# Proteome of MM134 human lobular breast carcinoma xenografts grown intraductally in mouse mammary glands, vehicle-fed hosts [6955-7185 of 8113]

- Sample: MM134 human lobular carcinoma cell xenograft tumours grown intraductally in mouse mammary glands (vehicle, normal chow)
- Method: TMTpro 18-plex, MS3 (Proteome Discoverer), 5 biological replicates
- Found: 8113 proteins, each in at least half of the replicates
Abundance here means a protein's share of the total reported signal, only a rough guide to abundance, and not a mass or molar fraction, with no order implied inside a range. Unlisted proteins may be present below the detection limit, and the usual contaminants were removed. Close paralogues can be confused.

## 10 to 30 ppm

| Gene | Protein name | Organism |
| --- | --- | --- |
| Adi1 | Acireductone dioxygenase | Mus musculus |
| Afg3l2 | Mitochondrial inner membrane m-AAA protease component AFG3L2 | Mus musculus |
| AMACR | Alpha-methylacyl-CoA racemase | Homo sapiens |
| ANKIB1 | Ankyrin repeat and IBR domain-containing protein 1 | Homo sapiens |
| Arfgap2 | ADP-ribosylation factor GTPase-activating protein 2 | Mus musculus |
| ARHGAP29 | Rho GTPase-activating protein 29 | Homo sapiens |
| B3GNT2 | N-acetyllactosaminide beta-1,3-N-acetylglucosaminyltransferase 2 | Homo sapiens |
| B4GAT1 | Beta-1,4-glucuronyltransferase 1 | Homo sapiens |
| BAZ2A | Bromodomain adjacent to zinc finger domain protein 2A | Homo sapiens |
| BRDT | Bromodomain testis-specific protein | Homo sapiens |
| BST2 | Bone marrow stromal antigen 2 | Homo sapiens |
| C1qbp | Complement component 1 Q subcomponent-binding protein, mitochondrial | Mus musculus |
| Ccdc80 | Coiled-coil domain-containing protein 80 | Mus musculus |
| CDIPT | CDP-diacylglycerol--inositol 3-phosphatidyltransferase | Homo sapiens |
| CNOT4 | CCR4-NOT transcription complex subunit 4 | Homo sapiens |
| Copz2 | Coatomer subunit zeta-2 | Mus musculus |
| Csde1 | Cold shock domain-containing protein E1 | Mus musculus |
| CUTC | Copper homeostasis protein cutC homolog | Homo sapiens |
| Dhx29 | ATP-dependent RNA helicase DHX29 | Mus musculus |
| DNAJC16 | DnaJ homolog subfamily C member 16 | Homo sapiens |
| DNAJC3 | DnaJ homolog subfamily C member 3 | Homo sapiens |
| DRG2 | Developmentally-regulated GTP-binding protein 2 | Homo sapiens |
| DSCC1 | Sister chromatid cohesion protein DCC1 | Homo sapiens |
| Enpp2 | Autotaxin | Mus musculus |
| F13b | Coagulation factor XIII B chain | Mus musculus |
| FAM111A | Serine protease FAM111A | Homo sapiens |
| FERRY3 | Ferry endosomal RAB5 effector complex subunit 3 | Homo sapiens |
| Fmnl2 | Formin-like protein 2 | Mus musculus |
| Fmo2 | Dimethylaniline monooxygenase [N-oxide-forming] 2 | Mus musculus |
| Fyco1 | FYVE and coiled-coil domain-containing protein 1 | Mus musculus |
| GBP1 | Guanylate-binding protein 1 | Homo sapiens |
| GDPD3 | Lysophospholipase D GDPD3 | Homo sapiens |
| Glb1l2 | Beta-galactosidase-1-like protein 2 | Mus musculus |
| Gnpda2 | Glucosamine-6-phosphate deaminase 2 | Mus musculus |
| HERC1 | Probable E3 ubiquitin-protein ligase HERC1 | Homo sapiens |
| Htra2 | Serine protease HTRA2, mitochondrial | Mus musculus |
| Kank3 | KN motif and ankyrin repeat domain-containing protein 3 | Mus musculus |
| KDM4B | Lysine-specific demethylase 4B | Homo sapiens |
| Klhl41 | Kelch-like protein 41 | Mus musculus |
| Lasp1 | LIM and SH3 domain protein 1 | Mus musculus |
| Lclat1 | Lysocardiolipin acyltransferase 1 | Mus musculus |
| Limd2 | LIM domain-containing protein 2 | Mus musculus |
| LPP | Lipoma-preferred partner | Homo sapiens |
| Luc7l3 | Luc7-like protein 3 | Mus musculus |
| Lzic | Protein LZIC | Mus musculus |
| Map2k2 | Dual specificity mitogen-activated protein kinase kinase 2 | Mus musculus |
| MCU | Calcium uniporter protein, mitochondrial | Homo sapiens |
| MYH7B | Myosin-7B | Homo sapiens |
| Myo1d | Unconventional myosin-Id | Mus musculus |
| MZT2A | Mitotic-spindle organizing protein 2A | Homo sapiens |
| NCEH1 | Neutral cholesterol ester hydrolase 1 | Homo sapiens |
| Ndufaf2 | NADH dehydrogenase [ubiquinone] 1 alpha subcomplex assembly factor 2 | Mus musculus |
| Nfib | Nuclear factor 1 B-type | Mus musculus |
| Nudt21 | Cleavage and polyadenylation specificity factor subunit 5 | Mus musculus |
| Nup62 | Nuclear pore glycoprotein p62 | Mus musculus |
| OPTN | Optineurin | Homo sapiens |
| P2rx4 | P2X purinoceptor 4 | Mus musculus |
| PAGR1 | PAXIP1-associated glutamate-rich protein 1 | Homo sapiens |
| Pde3b | cGMP-inhibited 3',5'-cyclic phosphodiesterase 3B | Mus musculus |
| PEX6 | Peroxisomal ATPase PEX6 | Homo sapiens |
| Pik3r1 | Phosphatidylinositol 3-kinase regulatory subunit alpha | Mus musculus |
| PPAN | Suppressor of SWI4 1 homolog | Homo sapiens |
| PPP1R9B | Neurabin-2 | Homo sapiens |
| PRIM2 | DNA primase large subunit | Homo sapiens |
| PSEN1 | Presenilin-1 | Homo sapiens |
| Psmd1 | 26S proteasome non-ATPase regulatory subunit 1 | Mus musculus |
| RDX | Radixin | Homo sapiens |
| Rilpl1 | RILP-like protein 1 | Mus musculus |
| Rmdn1 | Regulator of microtubule dynamics protein 1 | Mus musculus |
| Rnf123 | E3 ubiquitin-protein ligase RNF123 | Mus musculus |
| SH3GLB1 | Endophilin-B1 | Homo sapiens |
| Slc38a10 | Solute carrier family 38 member 10 | Mus musculus |
| Ssbp1 | Single-stranded DNA-binding protein, mitochondrial | Mus musculus |
| STING1 | Stimulator of interferon genes protein | Homo sapiens |
| Sult1a1 | Sulfotransferase 1A1 | Mus musculus |
| TMEM63A | Mechanosensitive cation channel TMEM63A | Homo sapiens |
| TRIM13 | E3 ubiquitin-protein ligase TRIM13 | Homo sapiens |
| TUBGCP5 | Gamma-tubulin complex component 5 | Homo sapiens |
| Vac14 | Protein VAC14 homolog | Mus musculus |
| Vav1 | Proto-oncogene vav | Mus musculus |
| Vma22 | Vacuolar ATPase assembly protein VMA22 | Mus musculus |
| WEE1 | Wee1-like protein kinase | Homo sapiens |
| ZNF131 | Zinc finger protein 131 | Homo sapiens |
| ZNF316 | Zinc finger protein 316 | Homo sapiens |

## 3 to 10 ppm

| Gene | Description | Organism |
| --- | --- | --- |
| AKAP17A | A-kinase anchor protein 17A | Homo sapiens |
| Ank2 | Ankyrin-2 | Mus musculus |
| Anxa11 | Annexin A11 | Mus musculus |
| Arhgap18 | Rho GTPase-activating protein 18 | Mus musculus |
| Atp2b4 | Plasma membrane calcium-transporting ATPase 4 | Mus musculus |
| Atp6v1b1 | V-type proton ATPase subunit B, kidney isoform | Mus musculus |
| Aup1 | Lipid droplet-regulating VLDL assembly factor AUP1 | Mus musculus |
| BMP2K | BMP-2-inducible protein kinase | Homo sapiens |
| CAPNS1 | Calpain small subunit 1 | Homo sapiens |
| Capns1 | Calpain small subunit 1 | Mus musculus |
| Casp3 | Caspase-3 | Mus musculus |
| Ccdc137 | Coiled-coil domain-containing protein 137 | Mus musculus |
| CELSR2 | Cadherin EGF LAG seven-pass G-type receptor 2 | Homo sapiens |
| Ces2c | Acylcarnitine hydrolase | Mus musculus |
| CETN3 | Centrin-3 | Homo sapiens |
| Cfap418 | Cilia- and flagella-associated protein 418 | Mus musculus |
| CHEK2 | Serine/threonine-protein kinase Chk2 | Homo sapiens |
| Clic6 | Chloride intracellular channel protein 6 | Mus musculus |
| Clpp | ATP-dependent Clp protease proteolytic subunit, mitochondrial | Mus musculus |
| Cmya5 | Cardiomyopathy-associated protein 5 | Mus musculus |
| Coa7 | Cytochrome c oxidase assembly factor 7 | Mus musculus |
| Crkl | Crk-like protein | Mus musculus |
| Cryzl2 | Quinone oxidoreductase-like protein 2 | Mus musculus |
| CST4 | Cystatin-S | Homo sapiens |
| Dgat1 | Diacylglycerol O-acyltransferase 1 | Mus musculus |
| DMXL2 | DmX-like protein 2 | Homo sapiens |
| DNM3 | Dynamin-3 | Homo sapiens |
| ECHDC1 | Ethylmalonyl-CoA decarboxylase | Homo sapiens |
| Efhd1 | EF-hand domain-containing protein D1 | Mus musculus |
| Eif3i | Eukaryotic translation initiation factor 3 subunit I | Mus musculus |
| EIF4EBP2 | Eukaryotic translation initiation factor 4E-binding protein 2 | Homo sapiens |
| Elac1 | Zinc phosphodiesterase ELAC protein 1 | Mus musculus |
| Elp2 | Elongator complex protein 2 | Mus musculus |
| Erap1 | Endoplasmic reticulum aminopeptidase 1 | Mus musculus |
| Ergic1 | Endoplasmic reticulum-Golgi intermediate compartment protein 1 | Mus musculus |
| Faf1 | FAS-associated factor 1 | Mus musculus |
| FAM3A | Protein FAM3A | Homo sapiens |
| FGD1 | FYVE, RhoGEF and PH domain-containing protein 1 | Homo sapiens |
| Gdi1 | Rab GDP dissociation inhibitor alpha | Mus musculus |
| Glipr2 | Golgi-associated plant pathogenesis-related protein 1 | Mus musculus |
| GNPDA2 | Glucosamine-6-phosphate deaminase 2 | Homo sapiens |
| Gstm5 | Glutathione S-transferase Mu 5 | Mus musculus |
| Gusb | Beta-glucuronidase | Mus musculus |
| Hacd2 | Very-long-chain (3R)-3-hydroxyacyl-CoA dehydratase 2 | Mus musculus |
| Hdhd2 | Haloacid dehalogenase-like hydrolase domain-containing protein 2 | Mus musculus |
| IFI35 | Interferon-induced 35 kDa protein | Homo sapiens |
| Igfbp6 | Insulin-like growth factor-binding protein 6 | Mus musculus |
| ILRUN | Protein ILRUN | Homo sapiens |
| Irgm1 | Immunity-related GTPase family M protein 1 | Mus musculus |
| ITM2B | Integral membrane protein 2B | Homo sapiens |
| Lgals12 | Galectin-12 | Mus musculus |
| Lgals7 | Galectin-7 | Mus musculus |
| MAP4K3 | Mitogen-activated protein kinase kinase kinase kinase 3 | Homo sapiens |
| MAPK9 | Mitogen-activated protein kinase 9 | Homo sapiens |
| MAPRE2 | Microtubule-associated protein RP/EB family member 2 | Homo sapiens |
| Mast2 | Microtubule-associated serine/threonine-protein kinase 2 | Mus musculus |
| MB21D2 | Nucleotidyltransferase MB21D2 | Homo sapiens |
| MBD2 | Methyl-CpG-binding domain protein 2 | Homo sapiens |
| MED10 | Mediator of RNA polymerase II transcription subunit 10 | Homo sapiens |
| MEX3D | RNA-binding protein MEX3D | Homo sapiens |
| Mien1 | Migration and invasion enhancer 1 | Mus musculus |
| Mpv17 | Mitochondrial inner membrane protein Mpv17 | Mus musculus |
| MPV17L | Mpv17-like protein | Homo sapiens |
| Mre11 | Double-strand break repair protein MRE11 | Mus musculus |
| Mrps27 | Small ribosomal subunit protein mS27 | Mus musculus |
| Mrps31 | Small ribosomal subunit protein mS31 | Mus musculus |
| MSMO1 | Methylsterol monooxygenase 1 | Homo sapiens |
| MT1L | Metallothionein-1L | Homo sapiens |
| Myh1 | Myosin-1 | Mus musculus |
| Myl3 | Myosin light chain 3 | Mus musculus |
| Myo6 | Unconventional myosin-VI | Mus musculus |
| NAB2 | NGFI-A-binding protein 2 | Homo sapiens |
| NADSYN1 | Glutamine-dependent NAD(+) synthetase | Homo sapiens |
| NAT1 | Arylamine N-acetyltransferase 1 | Homo sapiens |
| NCK2 | Cytoplasmic protein NCK2 | Homo sapiens |
| NDFIP1 | NEDD4 family-interacting protein 1 | Homo sapiens |
| NECTIN1 | Nectin-1 | Homo sapiens |
| Nenf | Neudesin | Mus musculus |
| NIN | Ninein | Homo sapiens |
| Nipsnap1 | Protein NipSnap homolog 1 | Mus musculus |
| Nnmt | Nicotinamide N-methyltransferase | Mus musculus |
| Nradd | Death domain-containing membrane protein NRADD | Mus musculus |
| Ogt | UDP-N-acetylglucosamine--peptide N-acetylglucosaminyltransferase 110 kDa subunit | Mus musculus |
| OSGEPL1 | tRNA N6-adenosine threonylcarbamoyltransferase, mitochondrial | Homo sapiens |
| OTUD7B | OTU domain-containing protein 7B | Homo sapiens |
| PARG | Poly(ADP-ribose) glycohydrolase | Homo sapiens |
| PECAM1 | Platelet endothelial cell adhesion molecule | Homo sapiens |
| PHB1 | Prohibitin 1 | Homo sapiens |
| PHKG2 | Phosphorylase b kinase gamma catalytic chain, liver/testis isoform | Homo sapiens |
| PIGN | GPI ethanolamine phosphate transferase 1 | Homo sapiens |
| PPIP5K1 | Inositol hexakisphosphate and diphosphoinositol-pentakisphosphate kinase 1 | Homo sapiens |
| PPIP5K2 | Inositol hexakisphosphate and diphosphoinositol-pentakisphosphate kinase 2 | Homo sapiens |
| PPP4R1 | Serine/threonine-protein phosphatase 4 regulatory subunit 1 | Homo sapiens |
| PSMG1 | Proteasome assembly chaperone 1 | Homo sapiens |
| Q6PIU9 | Uncharacterized protein FLJ45252 homolog | Mus musculus |
| Q8BGC1 | UPF0489 protein C5orf22 homolog | Mus musculus |
| Rab19 | Ras-related protein Rab-19 | Mus musculus |
| RAB9A | Ras-related protein Rab-9A | Homo sapiens |
| Rabgap1l | Rab GTPase-activating protein 1-like | Mus musculus |
| RANBP9 | Ran-binding protein 9 | Homo sapiens |
| RET | Proto-oncogene tyrosine-protein kinase receptor Ret | Homo sapiens |
| Rpap3 | RNA polymerase II-associated protein 3 | Mus musculus |
| Rpl3 | Large ribosomal subunit protein uL3 | Mus musculus |
| RPP30 | Ribonuclease P protein subunit p30 | Homo sapiens |
| Sepsecs | O-phosphoseryl-tRNA(Sec) selenium transferase | Mus musculus |
| Serhl | Serine hydrolase-like protein | Mus musculus |
| Sgcb | Beta-sarcoglycan | Mus musculus |
| SHC1 | SHC-transforming protein 1 | Homo sapiens |
| Sik2 | Serine/threonine-protein kinase SIK2 | Mus musculus |
| SLC9A1 | Sodium/hydrogen exchanger 1 | Homo sapiens |
| Sltm | SAFB-like transcription modulator | Mus musculus |
| SMAD3 | Mothers against decapentaplegic homolog 3 | Homo sapiens |
| Smarcc2 | SWI/SNF complex subunit SMARCC2 | Mus musculus |
| Smc5 | Structural maintenance of chromosomes protein 5 | Mus musculus |
| SNX15 | Sorting nexin-15 | Homo sapiens |
| Sorbs3 | Vinexin | Mus musculus |
| SP110 | Sp110 nuclear body protein | Homo sapiens |
| Ssna1 | Microtubule nucleation factor SSNA1 | Mus musculus |
| STAP2 | Signal-transducing adaptor protein 2 | Homo sapiens |
| Stx6 | Syntaxin-6 | Mus musculus |
| Stxbp2 | Syntaxin-binding protein 2 | Mus musculus |
| Sypl2 | Synaptophysin-like protein 2 | Mus musculus |
| Tapbpl | Tapasin-related protein | Mus musculus |
| Tatdn3 | Putative deoxyribonuclease TATDN3 | Mus musculus |
| Tbc1d9b | TBC1 domain family member 9B | Mus musculus |
| TBRG4 | FAST kinase domain-containing protein 4 | Homo sapiens |
| Tjp1 | Tight junction protein 1 | Mus musculus |
| Tmem120b | Transmembrane protein 120B | Mus musculus |
| Tmem205 | Transmembrane protein 205 | Mus musculus |
| Tnc | Tenascin | Mus musculus |
| TOMM40L | Mitochondrial import receptor subunit TOM40B | Homo sapiens |
| Tor1b | Torsin-1B | Mus musculus |
| Trmt11 | tRNA (guanine(10)-N(2))-methyltransferase TRMT11 | Mus musculus |
| TTC13 | Tetratricopeptide repeat protein 13 | Homo sapiens |
| Ttc7b | Tetratricopeptide repeat protein 7B | Mus musculus |
| TTI1 | TELO2-interacting protein 1 homolog | Homo sapiens |
| TYW1 | S-adenosyl-L-methionine-dependent tRNA 4-demethylwyosine synthase TYW1 | Homo sapiens |
| UBAC1 | Ubiquitin-associated domain-containing protein 1 | Homo sapiens |
| UGT2B7 | UDP-glucuronosyltransferase 2B7 | Homo sapiens |
| Usp8 | Ubiquitin carboxyl-terminal hydrolase 8 | Mus musculus |
| VPS16 | Vacuolar protein sorting-associated protein 16 homolog | Homo sapiens |
| Vps26c | Vacuolar protein sorting-associated protein 26C | Mus musculus |
| VPS39 | Vam6/Vps39-like protein | Homo sapiens |
| Washc5 | WASH complex subunit 5 | Mus musculus |
| ZC3H15 | Zinc finger CCCH domain-containing protein 15 | Homo sapiens |
| ZNF219 | Zinc finger protein 219 | Homo sapiens |
| ZNFX1 | NFX1-type zinc finger-containing protein 1 | Homo sapiens |